**eEF1beta, Probable elongation factor 1-beta, Drosophila melanogaster [O96827]**

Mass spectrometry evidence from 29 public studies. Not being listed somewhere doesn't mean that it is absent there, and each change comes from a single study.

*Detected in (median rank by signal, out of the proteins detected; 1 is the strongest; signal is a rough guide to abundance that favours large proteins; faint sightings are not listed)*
preblastoderm embryo extract	no. 21 of 2500 (1 study)
S2 cells	no. 30 of 1400 (1 study)
embryo	no. 33 of 1600 (1 study)
S2R+ cells	no. 69 of 4200 (1 study)
S2 cells (Drosophila melanogaster with Cricket paralysis virus)	no. 35 of 750 (2 studies, 33 to 37)
prepupa	no. 120 of 6900 (1 study)
testis	no. 170 of 5700 (1 study)
flight muscle	no. 120 of 2200 (1 study)
larva	no. 410 of 5100 (2 studies, 150 to 670)
trachea	no. 160 of 700 (1 study)
midgut	no. 240 of 1400 (3 studies, 150 to 350)
whole body	no. 370 of 3100 (3 studies, 120 to 560)
head	no. 620 of 4600 (4 studies, 180 to 850)

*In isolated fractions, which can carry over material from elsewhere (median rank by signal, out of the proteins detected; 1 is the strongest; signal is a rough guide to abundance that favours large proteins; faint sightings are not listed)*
L2-4 cells, chromatin	no. 72 of 3400 (1 study)
L2-4 cells, soluble nuclear extract	no. 93 of 3800 (1 study)
embryo, nucleus	no. 100 of 3600 (1 study)
ovarian somatic cells, chromatin	no. 44 of 690 (1 study)
L2-4 cells, final pellet	no. 98 of 3300 (1 study)
L2-4 cells, cytoplasm	no. 130 of 3300 (1 study)
L2-4 cells, membranes	no. 160 of 3900 (1 study)
S2 cells, lipid droplets	no. 280 of 4100 (1 study)
brain, mitochondria	no. 310 of 2000 (1 study)
Kc167 cells, nucleus	no. 450 of 3600 (1 study)

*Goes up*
dissected guts of adult female Drosophila melanogaster; P. entomophila infection (16 h) vs uninfected: 3.2× (n=5)
indirect flight muscles of adult Drosophila melanogaster; salm knockdown vs wild type: 3.2× (n=2)

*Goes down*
fat body of third instar Drosophila melanogaster larvae; POLγ exonuclease-deficient mtDNA mutator vs tamas wild-type control: 1.6× (n=4)

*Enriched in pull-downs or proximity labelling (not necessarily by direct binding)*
anti-FLAG pull-downs from nuclear extracts of Drosophila melanogaster early embryos; catalytic-dead FLAG-HA-dSetDB1 pull-down vs control pull-down: 2.2× (n=3)
NeutrAvidin pull-downs of biotinylated proteins from fat body of Drosophila melanogaster larvae 6 h after wing imaginal disc ablation; cytosolic V5-TurboID vs lacZ without TurboID: 30× (n=3)
NeutrAvidin pull-downs of biotinylated proteins from fat body of Drosophila melanogaster larvae 0 h after wing imaginal disc ablation; cytosolic V5-TurboID vs lacZ without TurboID: 8.5× (n=3)
NeutrAvidin pull-downs of biotinylated proteins from fat body of non-ablated Drosophila melanogaster larvae, sampled at the 0 h time point; cytosolic V5-TurboID vs lacZ without TurboID: 69× (n=3)
anti-HA pull-downs from wing imaginal discs of third-instar Drosophila melanogaster larvae; SmD3::HA pull-down vs no-tag control: 3.1× (n=4)

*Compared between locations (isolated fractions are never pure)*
Drosophila melanogaster; jump muscle vs flight muscle: 2× higher (n=2)